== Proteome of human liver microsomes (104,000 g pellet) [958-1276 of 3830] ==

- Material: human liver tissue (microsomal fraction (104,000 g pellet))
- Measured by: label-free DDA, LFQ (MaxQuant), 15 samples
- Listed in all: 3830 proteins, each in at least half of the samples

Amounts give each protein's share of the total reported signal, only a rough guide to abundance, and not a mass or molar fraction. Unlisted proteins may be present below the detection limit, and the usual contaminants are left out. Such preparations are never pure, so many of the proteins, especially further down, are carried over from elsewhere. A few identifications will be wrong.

gene,amount (%),found in,known location
RDH14,0.015,15/15,
NAMPT,0.015,15/15,nucleus and cytoplasm
TFRC,0.015,15/15,cell membrane and melanosome
DHRS3,0.015,15/15,membrane
FERMT3,0.015,15/15,cell projection and podosome
F12,0.015,15/15,secreted
SUMF2,0.015,15/15,endoplasmic reticulum
GOLIM4,0.015,15/15,Golgi and endosome membrane
ACBD5,0.015,15/15,peroxisome
HMOX2,0.015,15/15,microsome membrane and endoplasmic reticulum
GAA,0.015,15/15,lysosome
ALDH16A1,0.015,15/15,
SEC61G,0.015,15/15,endoplasmic reticulum
F2,0.014,15/15,secreted and extracellular space
HNRNPL,0.014,15/15,nucleus and nucleoplasm
ASPDH,0.014,15/15,
PARK7,0.014,15/15,cell membrane and cytoplasm
LRPPRC,0.014,15/15,mitochondrion and nucleus
DNPEP,0.014,15/15,cytoplasm
GALNT2,0.014,15/15,Golgi and secreted
HNRNPA1/HNRNPA1L2,0.014,15/15,nucleus and cytoplasm
C2orf72,0.014,15/15,
SRP72,0.014,15/15,cytoplasm and endoplasmic reticulum
EMC1,0.014,15/15,endoplasmic reticulum
LNPK,0.014,15/15,endoplasmic reticulum
ACADS,0.014,15/15,mitochondrion
SFXN5,0.014,15/15,mitochondrion
SLC25A22,0.014,15/15,mitochondrion
NDUFA13,0.014,15/15,mitochondrion and nucleus
FIS1,0.014,15/15,mitochondrion and peroxisome
SUCLG2,0.014,15/15,mitochondrion
PKM,0.014,15/15,cytoplasm and nucleus
DNM2,0.014,15/15,cytoplasm and cytoskeleton
SAMHD1,0.014,15/15,nucleus and chromosome
LMF2,0.014,15/15,endoplasmic reticulum
RPS15A,0.014,15/15,cytoplasm and nucleus
ACTR3,0.014,15/15,cytoplasm and cytoskeleton
SEC23IP,0.014,15/15,cytoplasmic vesicle and copii-coated vesicle membrane
NDUFB10,0.014,15/15,mitochondrion
IGHG2,0.014,15/15,secreted and cell membrane
GNAS,0.014,15/15,cell membrane
SEC24A,0.014,15/15,cytoplasmic vesicle and copii-coated vesicle membrane
JAGN1,0.014,15/15,endoplasmic reticulum
OS9,0.014,15/15,endoplasmic reticulum
TIMM13,0.014,15/15,mitochondrion
PSMD8,0.014,15/15,
ELANE,0.014,15/15,cytoplasmic vesicle and phagosome
FAM151A,0.014,15/15,membrane
ENO3,0.014,15/15,cytoplasm
EDF1,0.013,15/15,cytoplasm and nucleus
KARS1,0.013,15/15,cytoplasm and cytosol
ARF6,0.013,15/15,cytoplasm and cytosol
SAMM50,0.013,15/15,mitochondrion and cytoplasm
MARS1,0.013,15/15,cytoplasm and cytosol
OCIAD2,0.013,15/15,endosome and mitochondrion
SRP68,0.013,15/15,cytoplasm and nucleus
RPS27L,0.013,15/15,
LCP1,0.013,15/15,cytoplasm and cytoskeleton
CYP3A5,0.013,15/15,endoplasmic reticulum and microsome membrane
SFPQ,0.013,15/15,nucleus and cytoplasm
IGHG3,0.013,15/15,secreted and cell membrane
SLCO2B1,0.013,15/15,cell membrane and basal cell membrane
MGLL,0.013,15/15,cytoplasm and cytosol
ARL8B,0.013,15/15,late endosome membrane and lysosome
NDUFA7,0.013,15/15,mitochondrion
SCARB1,0.013,15/15,cell membrane and membrane
MPDU1,0.013,15/15,membrane
MCCC1,0.013,15/15,mitochondrion
CAPN1,0.013,15/15,cytoplasm and cell membrane
MCFD2,0.013,15/15,endoplasmic reticulum and Golgi
NDUFB4,0.013,15/15,mitochondrion
DNAJC25,0.013,15/15,membrane
DCN,0.013,15/15,secreted and extracellular space
MYL12A,0.013,15/15,
GGT1/GGT3P/GGT2P,0.013,15/15,cell membrane
ZMPSTE24,0.013,15/15,endoplasmic reticulum and nucleus
UFSP2,0.013,15/15,endoplasmic reticulum and cytoplasm
BZW1,0.013,15/15,
ACTR2,0.013,15/15,cytoplasm and cytoskeleton
CRYL1,0.013,15/15,cytoplasm
ACP2,0.013,15/15,lysosome
HLA-DRB1,0.013,15/15,cell membrane and endoplasmic reticulum
VWA8,0.013,15/15,mitochondrion and peroxisome
MT-ATP6,0.013,15/15,mitochondrion
SYVN1,0.013,15/15,endoplasmic reticulum
ACSL3,0.013,15/15,mitochondrion and peroxisome
MTCH1,0.013,15/15,mitochondrion
EHD2,0.013,15/15,cell membrane and membrane
APEH,0.013,15/15,cytoplasm
CPNE3,0.013,15/15,nucleus and cytoplasm
GSTM1,0.013,13/15,cytoplasm
ARPC4,0.013,15/15,cytoplasm and cytoskeleton
CD81,0.012,15/15,cell membrane and basolateral cell membrane
PGAM5,0.012,15/15,mitochondrion
EIF3I,0.012,15/15,cytoplasm
ILF3,0.012,15/15,nucleus and nucleolus
RNF213,0.012,15/15,cytoplasm and cytosol
GNA11,0.012,15/15,cell membrane and cytoplasm
RALB,0.012,15/15,cell membrane and midbody
LPA,0.012,15/15,
CHID1,0.012,15/15,secreted and lysosome
SPG7,0.012,15/15,mitochondrion
CTH,0.012,15/15,cytoplasm
PREB,0.012,15/15,endoplasmic reticulum and nucleus
C9,0.012,15/15,secreted and target cell membrane
ARL6IP5,0.012,15/15,endoplasmic reticulum and cell membrane
CDIPT,0.012,15/15,endoplasmic reticulum and cell membrane
RPL30,0.012,15/15,cytoplasm
SBDS,0.012,15/15,cytoplasm and nucleus
RAB8A,0.012,15/15,cell membrane and Golgi
GNG12,0.012,15/15,cell membrane
HMGCL,0.012,15/15,mitochondrion and peroxisome
ETF1,0.012,15/15,cytoplasm
FERMT2,0.012,15/15,cytoplasm and cell cortex
PDAP1,0.012,15/15,
NIT2,0.012,15/15,cytoplasm
SERP1/SERP2,0.012,15/15,membrane and endoplasmic reticulum
HM13,0.012,15/15,endoplasmic reticulum and membrane
TM9SF3,0.012,15/15,membrane
SRD5A2,0.012,15/15,microsome membrane and endoplasmic reticulum
EIF3H,0.012,15/15,cytoplasm
CFL2,0.012,15/15,nucleus and cytoplasm
PSMB2,0.012,15/15,cytoplasm and nucleus
AGPS,0.012,15/15,peroxisome
HEBP1,0.012,15/15,cytoplasm
SPTBN5,0.012,15/15,cytoplasm and cytoskeleton
TSPO,0.012,15/15,mitochondrion
AP2S1,0.012,15/15,cell membrane and membrane
PRPSAP1,0.012,15/15,
GNB2,0.012,15/15,cytoplasm and perinuclear region
DGAT1,0.012,15/15,endoplasmic reticulum
SAR1B,0.012,15/15,endoplasmic reticulum and Golgi
AK4,0.012,15/15,mitochondrion
ESYT2,0.012,15/15,cell membrane and endoplasmic reticulum
NBAS,0.011,15/15,cytoplasm and endoplasmic reticulum
RAB1B,0.011,15/15,cytoplasm and membrane
ILF2,0.011,15/15,nucleus and nucleolus
TTN,0.011,15/15,cytoplasm and nucleus
HACD2,0.011,15/15,endoplasmic reticulum
MIF,0.011,15/15,secreted and cytoplasm
PPIF,0.011,15/15,mitochondrion
ATP5F1D,0.011,15/15,mitochondrion
NDUFA5,0.011,15/15,mitochondrion
DCTN2,0.011,15/15,cytoplasm and cytoskeleton
DERL1,0.011,15/15,endoplasmic reticulum
RNF170,0.011,15/15,endoplasmic reticulum
TMEM120A,0.011,15/15,cell membrane and nucleus
PSMD14,0.011,15/15,
ECPAS,0.011,15/15,endoplasmic reticulum and endosome
BASP1,0.011,15/15,cell membrane and cell projection
PBXIP1,0.011,15/15,cytoplasm and cytoskeleton
PDCD6IP,0.011,15/15,cytoplasm and cytosol
SFXN2,0.011,15/15,mitochondrion
ABCE1,0.011,15/15,cytoplasm and mitochondrion
DCTN1,0.011,15/15,cytoplasm and cytoskeleton
RTRAF,0.011,15/15,nucleus and cytoplasm
NAPRT,0.011,15/15,cytoplasm and cytosol
IGFALS,0.011,15/15,secreted and extracellular space
CYP4V2,0.011,15/15,endoplasmic reticulum
SRP14,0.011,15/15,cytoplasm
USO1,0.011,15/15,cytoplasm and cytosol
A1CF,0.011,15/15,nucleus and endoplasmic reticulum
SEC11C,0.011,15/15,endoplasmic reticulum
GNMT,0.011,15/15,cytoplasm
TARS1,0.011,15/15,cytoplasm
ACLY,0.011,15/15,cytoplasm and cytosol
LGALS3BP,0.011,15/15,secreted and extracellular space
RETREG3,0.011,15/15,endoplasmic reticulum
CYP2C18,0.011,15/15,endoplasmic reticulum and microsome membrane
GNG5,0.011,15/15,cell membrane
FCGRT,0.011,15/15,cell membrane and endosome membrane
PGD,0.011,15/15,cytoplasm
TALDO1,0.011,15/15,nucleus and cytoplasm
COLGALT1,0.011,15/15,endoplasmic reticulum
DNAJC13,0.011,15/15,early endosome and early endosome membrane
HSD17B7,0.011,15/15,endoplasmic reticulum
NHERF1,0.011,15/15,cytoplasm and apical cell membrane
SDC1,0.011,15/15,membrane and secreted
ABHD16A,0.011,15/15,membrane
TM9SF2,0.011,15/15,endosome membrane and Golgi
MTARC1,0.011,15/15,mitochondrion and membrane
DNAJA1,0.011,15/15,membrane and cytoplasm
TMED1,0.011,15/15,cell membrane and endoplasmic reticulum
TRAM1,0.011,15/15,endoplasmic reticulum
CD36,0.011,15/15,cell membrane and membrane raft
GPAM,0.011,15/15,mitochondrion
ST13/ST13P5,0.011,15/15,cytoplasm
SNX5,0.011,15/15,endosome and early endosome
USP9X,0.011,15/15,cytoplasm and cytosol
HMOX1,0.011,15/15,endoplasmic reticulum
PRDX5,0.01,15/15,mitochondrion and cytoplasm
DMGDH,0.01,15/15,mitochondrion
HSPG2,0.01,15/15,secreted and extracellular space
AGPAT2,0.01,15/15,endoplasmic reticulum
PFKM,0.01,15/15,cytoplasm
EIF1AX,0.01,15/15,cytoplasm
C1R,0.01,15/15,secreted and cell surface
ACTR1A,0.01,15/15,cytoplasm and cytoskeleton
FNDC3A,0.01,15/15,Golgi
ECI1,0.01,15/15,mitochondrion
EIF2S2,0.01,15/15,cytoplasm and cytosol
SERPIND1,0.01,15/15,
PEX11B,0.01,15/15,peroxisome
CYP4F12,0.01,15/15,endoplasmic reticulum and microsome membrane
EIF3G,0.01,15/15,cytoplasm and nucleus
HMGB1/HMGB1P1,0.01,15/15,nucleus and chromosome
ATP5MK,0.01,15/15,mitochondrion
ANXA11,0.01,15/15,cytoplasm and melanosome
SDF2L1,0.01,15/15,endoplasmic reticulum
SLC25A18,0.01,15/15,mitochondrion
PSMD4,0.01,15/15,
PRELP,0.01,15/15,secreted and extracellular space
FMO4,0.01,15/15,microsome membrane and endoplasmic reticulum
SRP54,0.01,15/15,nucleus and cytoplasm
SERPINB1,0.01,15/15,secreted and cytoplasm
PLEC,0.01,15/15,cytoplasm and cytoskeleton
SCO1,0.01,15/15,mitochondrion
HLA-B,0.01,15/15,cell membrane and endoplasmic reticulum
CDS2,0.01,15/15,endoplasmic reticulum
VPS29,0.0099,15/15,cytoplasm and membrane
SLCO1B3,0.0099,15/15,basolateral cell membrane and basal cell membrane
FARSA,0.0099,15/15,cytoplasm
CCDC22,0.0099,15/15,endosome and cytoplasm
ATP13A1,0.0099,15/15,endoplasmic reticulum
ACTN1,0.0099,15/15,cytoplasm and cytoskeleton
EHD3,0.0099,15/15,recycling endosome membrane and cell membrane
USP14,0.0099,15/15,cytoplasm and cell membrane
OSBP,0.0099,15/15,cytoplasm and cytosol
PSAT1,0.0099,15/15,
ANP32A,0.0099,15/15,nucleus and cytoplasm
CBS,0.0099,15/15,cytoplasm and nucleus
ACACA,0.0098,15/15,cytoplasm and cytosol
NIPSNAP3A,0.0098,15/15,cytoplasm and cytosol
APOD,0.0098,15/15,secreted
NDUFA2,0.0098,15/15,mitochondrion
PRPSAP2,0.0098,15/15,
GSN,0.0097,15/15,cytoplasm and cytoskeleton
BHMT2,0.0097,15/15,
FKBP11,0.0097,15/15,membrane
DHRS7B,0.0097,15/15,endoplasmic reticulum
COA3,0.0096,15/15,mitochondrion
PAICS,0.0096,15/15,
ELMOD2,0.0096,15/15,
SPATS2L,0.0096,15/15,cytoplasm and nucleus
SRSF3,0.0096,15/15,nucleus and cytoplasm
C1S,0.0096,15/15,secreted and cell surface
C4B,0.0096,15/15,secreted and synapse
PTPRC,0.0095,15/15,cell membrane and membrane raft
COL6A3,0.0095,15/15,secreted and extracellular space
ABHD6,0.0095,15/15,late endosome membrane and lysosome
NT5E,0.0094,15/15,cell membrane
KDSR,0.0094,15/15,endoplasmic reticulum
RHOG,0.0094,15/15,cell membrane
MYH10,0.0094,15/15,cell projection and lamellipodium
AMBP,0.0094,15/15,secreted and endoplasmic reticulum
P4HA1,0.0093,15/15,endoplasmic reticulum
M6PR,0.0093,15/15,lysosome
ABCC2,0.0093,15/15,apical cell membrane
COX7A2L,0.0093,15/15,mitochondrion
AK3,0.0093,15/15,mitochondrion
AUP1,0.0093,15/15,endoplasmic reticulum and lipid droplet
KLKB1,0.0093,15/15,secreted
RPS29,0.0092,15/15,cytoplasm and cytosol
VIM,0.0092,15/15,cytoplasm and cytoskeleton
HBG1,0.0092,15/15,
NDUFA6,0.0092,15/15,mitochondrion
SDHD,0.0091,15/15,mitochondrion
GYG1,0.0091,15/15,cytoplasm and nucleus
SLC38A4,0.0091,15/15,cell membrane and cell projection
BCKDK,0.0091,15/15,mitochondrion
RUSF1,0.0091,15/15,membrane
ESD,0.0091,15/15,cytoplasm and cytoplasmic vesicle
COQ5,0.009,15/15,mitochondrion
GLG1,0.009,15/15,Golgi and cytoplasm
LASP1,0.009,15/15,cytoplasm and cell cortex
DERA,0.009,15/15,cytoplasm and cytoplasmic granule
SARS1,0.009,15/15,cytoplasm and nucleus
CS,0.009,15/15,mitochondrion
SCAMP2,0.009,15/15,Golgi and recycling endosome membrane
DNAJA2,0.009,15/15,membrane
MBLAC2,0.0089,15/15,endoplasmic reticulum and cell membrane
HINT1,0.0089,15/15,cytoplasm and nucleus
ATP11C,0.0089,15/15,cell membrane and endoplasmic reticulum
LPGAT1,0.0088,15/15,endoplasmic reticulum
AIMP1,0.0088,15/15,nucleus and cytoplasm
ABCB4,0.0087,15/15,cell membrane and apical cell membrane
STAT1,0.0087,15/15,cytoplasm and nucleus
DNAJC11,0.0087,15/15,mitochondrion
USP5,0.0086,15/15,cytoplasm and stress granule
CXADR,0.0086,15/15,cell membrane and basolateral cell membrane
COX7C,0.0086,14/15,mitochondrion
FCGR2B,0.0086,15/15,cell membrane
ORM2,0.0086,15/15,secreted
MGST3,0.0086,15/15,mitochondrion
ILK,0.0086,15/15,cell junction and focal adhesion
SLC2A1,0.0086,15/15,cell membrane and melanosome
AP3D1,0.0086,15/15,cytoplasm and Golgi
IGHV3-33/IGHV3-66/IGHV3-53,0.0086,15/15,secreted and cell membrane
IYD,0.0086,15/15,cell membrane and cytoplasmic vesicle membrane
ECHDC1,0.0085,15/15,cytoplasm and cytosol
FKBP8,0.0085,15/15,mitochondrion
CYBC1,0.0085,15/15,endoplasmic reticulum
NDUFA12,0.0085,15/15,mitochondrion
CORO1C,0.0085,15/15,cell membrane and cell projection
QPRT,0.0084,15/15,
ABCA8,0.0084,15/15,cell membrane and basolateral cell membrane
CAMK2D,0.0084,15/15,cell membrane and sarcolemma
LBR,0.0084,15/15,nucleus and endoplasmic reticulum
STAT3,0.0083,15/15,cytoplasm and nucleus
SEPTIN7,0.0083,15/15,cytoplasm and chromosome
PRPS2,0.0083,15/15,
UFM1,0.0083,15/15,nucleus and cytoplasm
NDUFA8,0.0083,15/15,mitochondrion
GLYCTK,0.0083,15/15,cytoplasm and mitochondrion
AGMO,0.0083,15/15,endoplasmic reticulum
HNRNPF,0.0083,15/15,nucleus and nucleoplasm
TAF15,0.0083,15/15,nucleus and cytoplasm
GATD3,0.0083,15/15,mitochondrion
VKORC1L1,0.0083,15/15,endoplasmic reticulum